# tis1 (Immune protein Tis1) in Pseudomonas aeruginosa [A0A0H2ZKA1]

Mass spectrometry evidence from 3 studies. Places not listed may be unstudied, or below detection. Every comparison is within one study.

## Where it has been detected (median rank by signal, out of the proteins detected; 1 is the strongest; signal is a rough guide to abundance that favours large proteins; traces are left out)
cultured cells	no. 2100 of 3000 (1 study)

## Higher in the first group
Pseudomonas aeruginosa UCBPP-PA14 cells in MOPS minimal medium | nutrient-replete growth vs 48 h nitrogen starvation | 10× (n=4)
Pseudomonas aeruginosa PA14 liquid cultures | 6 h vs 1 h of growth | 2.2× (n=4)

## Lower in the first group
Pseudomonas aeruginosa UCBPP-PA14 cells in MOPS minimal medium | 24 h carbon starvation (after nitrogen starvation) vs 48 h nitrogen starvation | 2.4× (n=4)